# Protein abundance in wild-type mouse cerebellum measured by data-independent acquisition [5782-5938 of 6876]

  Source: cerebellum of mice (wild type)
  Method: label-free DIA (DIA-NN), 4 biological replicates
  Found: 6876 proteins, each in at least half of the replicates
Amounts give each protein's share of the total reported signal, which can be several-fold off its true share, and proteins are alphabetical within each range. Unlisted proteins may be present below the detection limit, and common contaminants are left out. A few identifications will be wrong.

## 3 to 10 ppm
  Abca9 (ATP-binding cassette sub-family A member 9)
  Abhd17a (Alpha/beta hydrolase domain-containing protein 17A)
  Ache (Acetylcholinesterase)
  Amot (Angiomotin)
  Ankrd13a (Ankyrin repeat domain-containing protein 13A)
  Ankrd44 (Serine/threonine-protein phosphatase 6 regulatory ankyrin repeat subunit B)
  Antkmt (Adenine nucleotide translocase lysine N-methyltransferase)
  Ap4m1 (AP-4 complex subunit mu-1)
  Ap5z1 (AP-5 complex subunit zeta-1)
  Arhgef25 (Rho guanine nucleotide exchange factor 25)
  Arl10 (ADP-ribosylation factor-like protein 10)
  Arl6ip4 (ADP-ribosylation factor-like protein 6-interacting protein 4)
  Arrb2 (Beta-arrestin-2)
  Atpaf2 (ATP synthase mitochondrial F1 complex assembly factor 2)
  B3galt6 (Beta-1,3-galactosyltransferase 6)
  B4gat1 (Beta-1,4-glucuronyltransferase 1)
  Bcar3 (Breast cancer anti-estrogen resistance protein 3 homolog)
  Birc2 (Baculoviral IAP repeat-containing protein 2)
  Bltp2 (Bridge-like lipid transfer protein family member 2)
  Brd2 (Bromodomain-containing protein 2)
  Cabin1 (Calcineurin-binding protein 1)
  Cacna1b (Voltage-dependent N-type calcium channel subunit alpha-1B)
  Cavin2 (Caveolae-associated protein 2)
  Ccdc85c (Coiled-coil domain-containing protein 85C)
  Cd82 (CD82 antigen)
  Cd93 (Complement component C1q receptor)
  Cdh18 (Cadherin 18)
  Chd3 (DNA helicase)
  Clmp (CXADR-like membrane protein)
  Cog3 (Conserved oligomeric Golgi complex subunit 3)
  Crtc3 (CREB-regulated transcription coactivator 3)
  Ctnnal1 (Alpha-catulin)
  Cutc (Copper homeostasis protein cutC homolog)
  Dcaf1 (DDB1- and CUL4-associated factor 1)
  Ddx24 (ATP-dependent RNA helicase DDX24)
  Dennd4c (DENN domain-containing protein 4C)
  Dglucy (D-glutamate cyclase, mitochondrial)
  Dnajc27 (DnaJ homolog subfamily C member 27)
  Dop1b (Protein DOP1B)
  Dph6 (Diphthine--ammonia ligase)
  Dync2h1 (Cytoplasmic dynein 2 heavy chain 1)
  Edem3 (ER degradation-enhancing alpha-mannosidase-like protein 3)
  Elp5 (Elongator complex protein 5)
  Ephb3 (Ephrin type-B receptor 3)
  Ercc4 (DNA repair endonuclease XPF)
  Esrra (Steroid hormone receptor ERR1)
  Exosc4 (Exosome complex component RRP41)
  Fbxo28 (F-box only protein 28)
  Fdx2 (Ferredoxin-2, mitochondrial)
  Fgfr1 (Fibroblast growth factor receptor 1)
  Fnbp1l (Formin-binding protein 1-like)
  Gpat4 (Glycerol-3-phosphate acyltransferase 4)
  Gpr89 (Golgi pH regulator)
  Grid1 (Glutamate receptor ionotropic, delta-1)
  Grip1 (Glutamate receptor-interacting protein 1)
  Gstm2 (Glutathione S-transferase Mu 2)
  Gstt2 (Glutathione S-transferase theta-2)
  Gusb (Beta-glucuronidase)
  Hecw1 (E3 ubiquitin-protein ligase HECW1)
  Herc2 (E3 ubiquitin-protein ligase HERC2)
  Hspbap1 (HSPB1-associated protein 1)
  Hypk (Huntingtin-interacting protein K)
  Igf1r (Insulin-like growth factor 1 receptor)
  Inpp5b (Type II inositol 1,4,5-trisphosphate 5-phosphatase)
  Ints12 (Integrator complex subunit 12)
  Itpkb (Kinase)
  Kank3 (KN motif and ankyrin repeat domain-containing protein 3)
  Kctd10 (BTB/POZ domain-containing adapter for CUL3-mediated RhoA degradation protein 3)
  Klhl26 (Kelch-like protein 26)
  Lipa (Lysosomal acid lipase/cholesteryl ester hydrolase)
  Lmcd1 (LIM and cysteine-rich domains protein 1)
  Lyrm1 (LYR motif-containing protein 1)
  Lyrm9 (LYR motif-containing protein 9)
  Lzts3 (Leucine zipper putative tumor suppressor 3)
  Man1c1 (alpha-1,2-Mannosidase)
  Med22 (Mediator of RNA polymerase II transcription subunit 22)
  Mef2a (Myocyte-specific enhancer factor 2A)
  Mon1b (Vacuolar fusion protein MON1 homolog B)
  Mrpl20 (Large ribosomal subunit protein bL20m)
  Myof (Myoferlin)
  Neu4 (Sialidase-4)
  Nifk (MKI67 FHA domain-interacting nucleolar phosphoprotein)
  Nkrf (NF-kappa-B-repressing factor)
  Nol7 (U3 small nucleolar RNA-associated protein NOL7)
  Nrg2 (Pro-neuregulin-2, membrane-bound isoform)
  Nsd3 (Histone-lysine N-methyltransferase NSD3)
  Oard1 (ADP-ribose glycohydrolase OARD1)
  Pcmtd2 (Protein-L-isoaspartate O-methyltransferase domain-containing protein 2)
  Pdlim7 (PDZ and LIM domain protein 7)
  Phyhd1 (Phytanoyl-CoA dioxygenase domain-containing protein 1)
  Pik3cb (Phosphatidylinositol 4,5-bisphosphate 3-kinase catalytic subunit beta isoform)
  Pja1 (E3 ubiquitin-protein ligase Praja-1)
  Pld2 (Phospholipase D2)
  Pomk (Protein O-mannose kinase)
  Ppil2 (RING-type E3 ubiquitin-protein ligase PPIL2)
  Ppp2r1b (Serine/threonine-protein phosphatase 2A 65 kDa regulatory subunit A beta isoform)
  Prelp (Prolargin)
  Prpf39 (Pre-mRNA-processing factor 39)
  Q8WUR0 (Protein C19orf12 homolog)
  Qtrt1 (Queuine tRNA-ribosyltransferase catalytic subunit 1)
  Rad50 (DNA repair protein RAD50)
  Rbm28 (RNA-binding protein 28)
  Rbms2 (RNA-binding motif, single-stranded-interacting protein 2)
  Rcbtb2 (RCC1 and BTB domain-containing protein 2)
  Rcn3 (Reticulocalbin-3)
  Rere (Arginine-glutamic acid dipeptide repeats protein)
  Rfxap (Regulatory factor X-associated protein)
  Riok3 (Serine/threonine-protein kinase RIO3)
  Rnf113a2 (Ring finger protein 113A2)
  Rspry1 (RING finger and SPRY domain-containing protein 1)
  S100a11 (Protein S100-A11)
  S1pr5 (Sphingosine 1-phosphate receptor 5)
  Scrt1 (Transcriptional repressor scratch 1)
  Sema4g (Semaphorin-4G)
  Serac1 (Protein SERAC1)
  Sh2d3c (SH2 domain-containing protein 3C)
  Sh3pxd2b (SH3 and PX domain-containing protein 2B)
  Slc22a23 (Solute carrier family 22 member 23)
  Slc35e1 (Solute carrier family 35 member E1)
  Slc6a8 (Sodium- and chloride-dependent creatine transporter 1)
  Slc7a6os (Probable RNA polymerase II nuclear localization protein SLC7A6OS)
  Slitrk4 (SLIT and NTRK-like protein 4)
  Snupn (Snurportin-1)
  Snx29 (Sorting nexin-29)
  Snx32 (Sorting nexin-32)
  Soat1 (Sterol O-acyltransferase 1)
  Sos2 (Son of sevenless homolog 2)
  Sowahb (Ankyrin repeat domain-containing protein SOWAHB)
  Spns1 (Protein spinster homolog 1)
  Sptlc1 (Serine palmitoyltransferase 1)
  Stard7 (StAR-related lipid transfer protein 7, mitochondrial)
  Tab3 (TGF-beta-activated kinase 1 and MAP3K7-binding protein 3)
  Tbp (TATA-box-binding protein)
  Tdp2 (Tyrosyl-DNA phosphodiesterase 2)
  Telo2 (Telomere length regulation protein TEL2 homolog)
  Tfap2a (Transcription factor AP-2-alpha)
  Thumpd3 (tRNA (guanine(6)-N(2))-methyltransferase THUMP3)
  Tmem126b (Complex I assembly factor TMEM126B, mitochondrial)
  Tmem161a (Transmembrane protein 161A)
  Tmem178b (Transmembrane protein 178B)
  Ttc33 (Tetratricopeptide repeat protein 33)
  Tut7 (Terminal uridylyltransferase 7)
  U2af1l4/U2af1 (Splicing factor U2AF 26 kDa subunit)
  Ulk3 (Serine/threonine-protein kinase ULK3)
  Unc119b (Protein unc-119 homolog B)
  Use1 (Vesicle transport protein USE1)
  Usf2 (Upstream stimulatory factor 2)
  Utp18 (U3 small nucleolar RNA-associated protein 18 homolog)
  Vps37a (Vacuolar protein sorting-associated protein 37A)
  Wbp4 (WW domain-binding protein 4)
  Yod1 (Ubiquitin thioesterase OTU1)
  Zc3h6 (Zinc finger CCCH domain-containing protein 6)
  Zdhhc3 (Palmitoyltransferase ZDHHC3)
  Zgpat (Zinc finger CCCH-type with G patch domain-containing protein)
  Zmym2 (Zinc finger MYM-type protein 2)
  Znf865 (Zinc finger protein 865)
  Zng1 (Zinc-regulated GTPase metalloprotein activator 1)